## Bos taurus Uterine milk protein (LOC286871)

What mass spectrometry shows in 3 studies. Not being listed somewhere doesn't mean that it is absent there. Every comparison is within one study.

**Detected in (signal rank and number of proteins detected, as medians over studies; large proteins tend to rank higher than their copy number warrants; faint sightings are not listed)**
• oocytes [#100 of 560 (1 study)]
• 8-12 cell embryo [#980 of 1600 (1 study)]
• anterior pituitary [#2400 of 3800 (1 study)]